# B1377B10.21 Calcium load-activated calcium channel in Oryza sativa

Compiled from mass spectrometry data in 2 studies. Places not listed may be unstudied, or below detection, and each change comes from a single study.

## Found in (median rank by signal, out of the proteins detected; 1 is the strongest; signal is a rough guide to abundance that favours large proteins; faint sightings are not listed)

- seed — rank 1200 of 6000 (1 study)
- leaf — rank 1900 of 7700 (2 studies, 1800 to 2000)

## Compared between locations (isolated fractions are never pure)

- seed vs leaf, in Oryza sativa: 1.6-fold higher (n=3)